**Putative pterin-4-alpha-carbinolamine dehydratase (pcbd-1) in Caenorhabditis elegans**

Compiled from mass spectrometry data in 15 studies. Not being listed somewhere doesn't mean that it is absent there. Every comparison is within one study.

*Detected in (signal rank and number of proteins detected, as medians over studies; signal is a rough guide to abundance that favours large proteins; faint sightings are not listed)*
dauer larva — #690 of 3100 (1 study)
whole organism — #850 of 4100 (6 studies, 180 to 2500)
young adult — #1100 of 4900 (1 study)
whole body — #1500 of 5100 (4 studies, 850 to 1900)
larva — #1300 of 3300 (1 study)
L4 larva — #1500 of 3800 (2 studies, 1100 to 1800)
whole animal — #2400 of 5500 (2 studies, 1500 to 3300)

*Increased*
whole adult C. elegans worms; daf-2(e1370) vs wild type, both at day 15 of adulthood: 4x (n=4)
whole adult Caenorhabditis elegans worms fed E. coli HT115; tif-1A RNAi vs control RNAi at adult day 12: 1.6x (n=5)

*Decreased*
whole daf-2(e1370) mutant Caenorhabditis elegans larvae; L3 larvae (exiting dauer) vs dauer larvae: 4.3x (n=3)
insoluble protein aggregates from Caenorhabditis elegans; day 6 vs day 0, wild type: 1.5x (n=3)
whole Caenorhabditis elegans worms; ufd-3 mutant vs wild type: 1.7x (n=3)